Title: Homo sapiens RBM24 RNA-binding protein 24 [Q9BX46]

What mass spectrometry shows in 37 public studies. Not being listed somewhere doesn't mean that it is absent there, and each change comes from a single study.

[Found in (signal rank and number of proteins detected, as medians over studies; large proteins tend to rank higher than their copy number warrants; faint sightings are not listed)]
• interventricular septum [no. 1500 of 5400 (1 study)]
• myocardium [no. 1700 of 6000 (1 study)]
• cardiac organoids [no. 1600 of 5200 (2 studies, 1400 to 1700)]
• iPSC-derived cardiomyocytes [no. 1300 of 3200 (3 studies, 810 to 1500)]
• heart [no. 1900 of 4300 (2 studies, 1500 to 2300)]
• right atrium [no. 2100 of 5200 (1 study)]
• heart left ventricle [no. 2300 of 5500 (1 study)]
• skeletal muscle [no. 2300 of 4400 (2 studies, 1500 to 3100)]
• BeWo b30 cells [no. 2300 of 3400 (1 study)]
• T47D cells [no. 3200 of 5900 (1 study)]
• myotubes [no. 3200 of 4800 (1 study)]
• RD cells [no. 4100 of 7700 (2 studies, 3100 to 5100)]
• MCF-7 cells [no. 4300 of 8300 (2 studies, 3800 to 4800)]
• Burkitt lymphoma tumor [no. 3300 of 4900 (1 study)]
• iPSC-derived astrocytes (Homo sapiens with JC polyomavirus) [no. 4200 of 7600 (1 study)]
• IMR-90 cells [no. 4500 of 8500 (1 study)]
• U251 cells [no. 3600 of 5400 (1 study)]
• PANC-1 cells [no. 4700 of 8600 (1 study)]
• fibroblasts [no. 5000 of 7600 (1 study)]
• A549 cells (Homo sapiens with Influenza A virus) [no. 5400 of 8600 (1 study)]
• Mast97 cells [no. 5700 of 8700 (1 study)]

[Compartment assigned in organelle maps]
• nucleus [U2OS cells]

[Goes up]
• human 22Rv1 prostate cancer cells vs human RWPE-1 benign prostate epithelial cells; 22Rv1 prostate cancer cells vs benign RWPE-1 cells, both in MEM: 2× (n=3)
• adrenal gland tissue from children; adrenocortical tumour vs normal adrenal tissue: 1.5× (n=32)
• human iPSC-derived cardiomyocytes; day 60 vs day 5 of maturation, cTnC D65A mutant: 3× (n=3)
• human Ff-I01 iPSCs differentiated into hepatocyte-like cells in 2D culture; day 4 of differentiation vs day 0 iPSCs: 1.5× (n=2)
• immortalized human KM155C25 skeletal muscle satellite cells; differentiation day 2 (48 h) vs proliferating myoblasts (day -1): 1.6× (n=3)
• immortalized human KM155C25 skeletal muscle satellite cells; differentiation day 3 (72 h) vs proliferating myoblasts (day -1): 1.6× (n=3)
• immortalized human KM155C25 skeletal muscle satellite cells; differentiation day 4 (96 h) vs proliferating myoblasts (day -1): 1.4× (n=3)
• human LNCaP prostate cancer cells vs human RWPE-1 benign prostate epithelial cells; LNCaP prostate cancer cells vs benign RWPE-1 cells, both in MEM: 18× (n=3)
• primary human myotubes differentiated in culture from skeletal muscle myoblasts in serum-free medium; IGF1 supplementation vs none, day 3 of differentiation: 2.4× (n=4)
• primary human myotubes differentiated in culture from skeletal muscle myoblasts in serum-free medium; IGF1 supplementation vs none, day 5 of differentiation: 2.2× (n=4)
• primary human myotubes differentiated in culture from skeletal muscle myoblasts in serum-free medium; IGF1 supplementation vs none, day 7 of differentiation: 1.7× (n=4)
• primary human myotubes differentiated in culture from skeletal muscle myoblasts in serum-free medium; IGF1 supplementation vs none, day 8 of differentiation: 1.9× (n=4); this study has 4 more such comparisons
• human PC3 prostate cancer cells vs human RWPE-1 benign prostate epithelial cells; PC3 prostate cancer cells vs benign RWPE-1 cells, both in MEM: 3.9× (n=3)
• human RWPE-1 benign prostate epithelial cells; KSFM vs MEM culture medium in RWPE-1 cells: 6.5× (n=3)
• in vitro differentiated human SGBS adipocytes; rosiglitazone vs DMSO (4 days): 2.5× (n=4)
• in vitro differentiated human SGBS adipocytes; 10 µM TBBPS vs DMSO (4 days): 2.8× (n=4)
• in vitro differentiated human SGBS adipocytes; 10 µM TCBPS vs DMSO (4 days): 2.6× (n=4)
• in vitro differentiated human SGBS adipocytes; rosiglitazone vs DMSO (8 days): 4.4× (n=3); this study has 2 more such comparisons

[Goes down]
• human 1BR3-hTERT immortalized fibroblasts; 6 Gy irradiation (48 h) vs untreated, in PBRM1 knockout cells: 1.7× (n=2)
• proliferative early-passage human IMR90 lung fibroblasts; serum starvation (0.01% FBS, 1 day) vs complete medium: 1.8× (n=3)
• human Ff-I01 iPSCs differentiated into hepatocyte-like cells in 2D culture; day 11 of differentiation vs day 0 iPSCs: 2× (n=3)
• human Ff-I01 iPSCs differentiated into hepatocyte-like cells in 2D culture; day 13 of differentiation vs day 0 iPSCs: 2.9× (n=3)
• human Ff-I01 iPSCs differentiated into hepatocyte-like cells in 2D culture; day 17 of differentiation vs day 0 iPSCs: 3.5× (n=2)
• human Ff-I01 iPSCs differentiated into hepatocyte-like cells in 2D culture; day 21 of differentiation vs day 0 iPSCs: 5.3× (n=3)
• in vitro differentiated human SGBS adipocytes; 10 µM TBBPA vs DMSO (8 days): 1.8× (n=4)

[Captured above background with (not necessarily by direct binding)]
• streptavidin bead pull-downs from lysates of differentiated human KM571 muscle cells; 2'MOE phosphorothioate SSO pull-down vs beads alone: 3.7× (n=3)